## Homo sapiens ATP-dependent DNA helicase DDX11 (DDX11)

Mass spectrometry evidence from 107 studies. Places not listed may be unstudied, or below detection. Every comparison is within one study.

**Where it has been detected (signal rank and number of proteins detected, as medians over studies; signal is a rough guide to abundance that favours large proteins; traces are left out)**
• HCT116 cells; rank 3300 of 8500 (6 studies, 2500 to 6200)
• RC-K8 cells; rank 3200 of 7800 (1 study)
• HCT-15 cells; rank 2800 of 5400 (1 study)
• Flp-In T-REx 293 cells; rank 3600 of 8300 (1 study)
• Mast97 cells; rank 3700 of 8700 (1 study)
• prostate cancer cells; rank 3900 of 9600 (1 study)
• A375 cells; rank 3500 of 7600 (2 studies, 3100 to 3900)
• PANC-1 cells; rank 3600 of 7100 (2 studies, 2700 to 4500)
• NCI-H929 cells; rank 4000 of 8500 (1 study)
• iPSC-derived midbrain progenitor cells; rank 3700 of 6700 (1 study)
• osteosarcoma cells; rank 3800 of 7100 (1 study)
• HEK293 cells; rank 4000 of 7700 (11 studies, middle half 3600 to 4900)
• giant cell tumor of bone cells; rank 3900 of 7000 (1 study)
• HFFF-TERT fibroblasts (Homo sapiens with Vaccinia virus); rank 3500 of 5800 (1 study)
• SW620 cells; rank 3800 of 6800 (3 studies, 2300 to 4800)
• U2OS cells; rank 4500 of 9300 (2 studies, 3300 to 5800)
• HFFF-TERT fibroblasts; rank 3600 of 5700 (1 study)
• Merkel cell carcinoma xenograft tumor (Homo sapiens with Mus musculus); rank 5000 of 11000 (1 study)
• KBM-7 cells; rank 4200 of 7500 (1 study)
• SUM159PT cells; rank 4200 of 7200 (1 study)
• DLD-1 cells; rank 4800 of 8900 (3 studies, 4500 to 5700)
• HEK293T cells; rank 4700 of 7700 (8 studies, middle half 4400 to 5000)
• embryonic stem cells; rank 5100 of 9000 (1 study)
• H1299 cells; rank 4700 of 7500 (2 studies, 4300 to 5100)
• MFM223 and MDA-MB-231 cells; rank 4500 of 6900 (1 study)
• A673 cells; rank 4300 of 6300 (1 study)
• colon cancer cells; rank 4300 of 6100 (1 study)
• HepG2 cells; rank 4500 of 6800 (2 studies, 3700 to 5300)
• T-REx-293 cells; rank 5200 of 8900 (1 study)
• SW480 cells; rank 5000 of 7900 (3 studies, 3800 to 5800)
• T24 cells; rank 4900 of 7700 (2 studies, 3900 to 5900)
• MAST109 cells; rank 5300 of 8700 (1 study)
• NALM-6 cells; rank 5100 of 8100 (1 study)
• Ishikawa cells; rank 4700 of 6800 (1 study)
• MIA PaCa-2 cells; rank 5300 of 8600 (1 study)
• Jurkat cells; rank 5300 of 8800 (2 studies, 5200 to 5400)
• SW1990 cells; rank 4800 of 7000 (1 study)
• SEM cells; rank 5200 of 8100 (1 study)
• PSN1 cells; rank 5500 of 8900 (1 study)
• Huh7 cells; rank 4900 of 7200 (1 study)
• T-ALL cells; rank 5100 of 7500 (1 study)
• MCF7 and T47D cells; rank 5100 of 7400 (1 study)
• embryoid bodies; rank 5600 of 9000 (1 study)
• U937 cells; rank 5100 of 7300 (1 study)
• JJN-3 cells; rank 5600 of 8400 (1 study)
• KCNR cells; rank 5700 of 8700 (1 study)
• cultured cancer cells; rank 5500 of 8300 (1 study)
• iPSC-derived macrophages; rank 6000 of 9100 (1 study)
• OPM-2 cells; rank 5700 of 8100 (1 study)
• HT-29 cells; rank 6100 of 9100 (3 studies, 4800 to 6200)
• MCF7 cells; rank 6000 of 8600 (1 study)
• foreskin fibroblasts; rank 6200 of 9000 (1 study)
• lymphoma cell lines; rank 6400 of 9100 (1 study)

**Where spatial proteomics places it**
• nucleus; U2OS cells, Flp-In 293 cells
• cytosol, including cytoskeleton; HCC827 cells, NCI-H322 cells

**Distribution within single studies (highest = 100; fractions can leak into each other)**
• HCC1937 cells 100, LCC2 cells 95, MCF7 cells 66, BT-549 cells 66, down to HCC1954 cells 53
• embryonic stem cells 100, embryoid bodies 54, foreskin fibroblasts 42
• Jurkat cells 100, MOLT-16 cells 79, A3 cells 79, P12-ICHIKAWA cells 74, down to 380 cells 32
• PANC-1 cells 100, MIA PaCa-2 cells 28, SW1990 cells 25, HPAC cells 21, down to Panc 10.05 cells 8

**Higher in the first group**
• EBV infection (4 days) vs uninfected — primary B cells isolated from human peripheral blood and cultured — 1.5x (n=3)
• heat shock followed by recovery vs control — crude chromatin fraction of human HEK293 cells — 2.5x (n=3)
• hypoxia (1% O2, 1 week) vs normoxia (21% O2) — human HEK293 wild-type cells — 2.5x (n=3)
• erdafitinib-resistant vs parental — human JMSU1 bladder cancer cells — 2x (n=3)
• chronic BRAF-inhibitor resistant vs parental, both DMSO-treated — human K029A melanoma cells — 1.5x (n=3)
• pitavastatin plus GGPP vs pitavastatin alone, in BRAF-inhibitor resistant cells — human K029A melanoma cells — 1.6x (n=3)
• squamous cell carcinoma vs adenocarcinoma — early-stage non-small cell lung cancer tumours — 1.3x (n=32)
• large cell neuroendocrine carcinoma vs adenocarcinoma — early-stage non-small cell lung cancer tumours — 1.8x (n=10)
• hydroxychloroquine vs water control — human MIA PaCa-2 pancreatic cancer cells — quantified only in HCQ (n=3)

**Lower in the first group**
• riboflavin-deficient vs 1 µM riboflavin medium, 96 h — human A375 melanoma cells — 6.1x (n=5)
• riboflavin-deficient vs 1 µM riboflavin medium, 144 h — human A375 melanoma cells — quantified only in riboflavin 144 h (n=5)
• gefitinib (48 h) vs untreated, both with control siRNA — human A431 epidermoid carcinoma cells — 1.5x (n=3)
• covalent PIN1 inhibitor CL41 vs DMSO — cultured human cells — 1.9x (n=2)
• covalent PIN1 inhibitor CL71 vs DMSO — cultured human cells — 1.6x (n=2)
• Torin plus CK2 inhibitor vs Torin alone — cultured human cells (FamC set) — 1.5x (n=4)
• Torin plus ATR inhibitor vs Torin alone — cultured human cells (FamB set) — 1.7x (n=4)
• cysteine vs untreated — human cultured cells — 1.8x (n=3)
• embryoid body differentiation vs undifferentiated stem cells — embryoid bodies differentiated from human HS980 embryonic stem cells vs human HS980 embryonic stem cells — 1.9x (n=3)
• chloroquine vs untreated — human Hap1 cells — 2.3x (n=2)
• chloroquine vs untreated, both DDI2 knockout — human Hap1 cells — 2.1x (n=2)
• gefitinib-resistant HCC827/GR vs parental HCC827 — human HCC827 lung adenocarcinoma cells — quantified only in HCC827 parental (n=3)
• BI03058451 (1 µM, 24 h) vs DMSO — human HEK293 cells — 1.4x (n=3)
• CC-885 (1 µM, 24 h) vs DMSO — human HEK293 cells — 1.4x (n=3)
• chronic heat stress 39 °C for 4 days vs 37 °C, wild type — human HEK293T cells — 1.9x (n=3)
• chronic heat stress 39 °C for 1 day vs 37 °C, Hsp90α knockout — human HEK293T cells — 1.6x (n=3)
• chronic heat stress 39 °C for 4 days vs 37 °C, Hsp90α knockout — human HEK293T cells — 3.5x (n=3)
• chronic heat stress 39 °C for 4 days vs 37 °C, Hsp90β knockout — human HEK293T cells — 2.5x (n=3)
• PHD2 and GSTP1 double knockout vs control — human HT29 colorectal cancer cells — 2.2x (n=3)
• 10 mM FAC with copper vs untreated — human Huh7 hepatoma cells — 1.6x (n=4)
• serum starvation (0.01% FBS, 1 day) vs complete medium — proliferative early-passage human IMR90 lung fibroblasts — quantified only in untreated (n=3)
• replicative senescence vs proliferative cells — human IMR90 lung fibroblasts — quantified only in Proliferative (n=4)
• Ngn2-induced neurons (18 days) vs hiPSCs — human hiPSC-derived Ngn2-induced neurons vs human hiPSCs — quantified only in hiPSC (n=2)
• day 2 vs day 0 of neuronal differentiation — H9 human embryonic stem cells differentiating into induced neurons by NGN2 induction — 1.5x (n=2)
• day 4 vs day 0 of neuronal differentiation — H9 human embryonic stem cells differentiating into induced neurons by NGN2 induction — 2x (n=2)
• day 6 vs day 0 of neuronal differentiation — H9 human embryonic stem cells differentiating into induced neurons by NGN2 induction — 2.2x (n=2)
• day 8 vs day 0 of neuronal differentiation — H9 human embryonic stem cells differentiating into induced neurons by NGN2 induction — 2.7x (n=2); this study has 2 more such comparisons
• day 17 of differentiation vs day 0 — human induced pluripotent stem cells differentiated into keratinocytes in culture — 1.7x (n=5)
• day 5 vs day 0 of doxycycline-induced NGN3 differentiation — human NGN3-inducible iPSC-derived neurons (NGN3m line) differentiated in culture — quantified only in Day 0 (n=3)
• day 4 of differentiation vs day 0 iPSCs — human Ff-I01 iPSCs differentiated into hepatocyte-like cells in 2D culture — 1.8x (n=2)
• day 7 of differentiation vs day 0 iPSCs — human Ff-I01 iPSCs differentiated into hepatocyte-like cells in 2D culture — 1.8x (n=3)
• day 11 of differentiation vs day 0 iPSCs — human Ff-I01 iPSCs differentiated into hepatocyte-like cells in 2D culture — 2x (n=3)
• day 13 of differentiation vs day 0 iPSCs — human Ff-I01 iPSCs differentiated into hepatocyte-like cells in 2D culture — 2.3x (n=3)
• pitavastatin (24 h) vs DMSO, in BRAF-inhibitor resistant cells — human K029A melanoma cells — 1.6x (n=3)
• pitavastatin (24 h) vs DMSO, in LacZ-expressing cells — chronically BRAF-inhibitor adapted human K029A melanoma cells — 1.5x (n=3)
• compound T (48 h) vs DMSO — human LNCaP cells — 3.7x (n=3)
• palbociclib (24 h) vs DMSO — human MM.1S multiple myeloma cells — 1.5x (n=2)
• YKL-06-102 (24 h) vs DMSO — human MM.1S multiple myeloma cells — 1.4x (n=2)
• ALKAL2 with lorlatinib vs ALKAL2 alone, 24 h — human NB1 neuroblastoma cells — 1.4x (n=2)
• IFN-γ (48 h) vs no IFN-γ, both with PTP4A1 siRNA — human NCI-H1944 lung adenocarcinoma cells — 1.4x (n=3)
• doxycycline-induced CDS2 knockout vs DMSO vehicle — human OMM2.5 uveal melanoma cells expressing Cas9 with a doxycycline-inducible CDS2 sgRNA — 1.6x (n=3)
• RMC-7977 (24 h) vs DMSO — human PANC-1 pancreatic cancer cells — 2x (n=3)
• RMC-7977 (168 h) vs DMSO — human PANC-1 pancreatic cancer cells — 3.7x (n=3)
• DOT1L inhibitor plus EZH2 inhibitor vs DMSO — human SU-DHL-6 diffuse large B cell lymphoma cells — 1.9x (n=4)
• acidic pH 6.4 vs pH 7.4, both in hypoxia — human SW1222 colorectal cancer cells — 2.5x (n=3)
• Pladienolide B (1.5 nM, 48 h) vs untreated — human SW620 colorectal adenocarcinoma cells — 1.3x (n=3)

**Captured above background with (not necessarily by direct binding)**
• TurboID-TTC5 pull-down vs untagged cells, both DMSO — streptavidin pull-downs of biotinylated proteins from human Flp-In T-REx HEK293 cells — 2.7x (n=2)
• nucleosome pull-down vs empty beads — streptavidin-bead pull-downs from human HEK293T cell lysate — 34x (n=3)
• chromatosome (unmodified H1.2) pull-down vs empty beads — streptavidin-bead pull-downs from human HEK293T cell lysate — 25x (n=3)
• wild-type envelope pull-down vs control pull-down — anti-FLAG pull-downs from human Huh7 cells expressing FLAG-tagged dengue virus envelope protein — quantified only in Huh7 WT E (n=3)
• E273T envelope pull-down vs control pull-down — anti-FLAG pull-downs from human Huh7 cells expressing FLAG-tagged dengue virus envelope protein — quantified only in Huh7 E273T (n=3)
• TurboID-TRIM52 pull-down vs TurboID-EGFP pull-down, both untreated — streptavidin pull-downs of biotinylated proteins from human RKO cells expressing TurboID-TRIM52 vs streptavidin pull-downs of biotinylated proteins from human RKO cells expressing TurboID-EGFP — 5.2x (n=3)
• TurboID-TRIM52 pull-down vs TurboID-EGFP pull-down, both with epoxomicin — streptavidin pull-downs of biotinylated proteins from human RKO cells expressing TurboID-TRIM52 vs streptavidin pull-downs of biotinylated proteins from human RKO cells expressing TurboID-EGFP — 2.6x (n=3)

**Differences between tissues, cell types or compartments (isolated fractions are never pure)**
• foreskin fibroblasts vs HS980 embryonic stem cells — Homo sapiens — 2.4x lower (n=3)